**Plasmodium falciparum PF3D7_1205700 (hydroxyacylglutathione hydrolase)**

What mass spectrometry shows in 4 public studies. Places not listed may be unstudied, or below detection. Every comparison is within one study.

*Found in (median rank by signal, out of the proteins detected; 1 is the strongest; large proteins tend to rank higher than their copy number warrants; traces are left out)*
stage V gametocytes [no. 620 of 2300 (1 study)]
cultured cells [no. 1300 of 3800 (2 studies, 1100 to 1500)]
gametocytes [no. 1700 of 4300 (1 study)]
asexual blood stage (Plasmodium falciparum with Homo sapiens) [no. 2000 of 5900 (1 study)]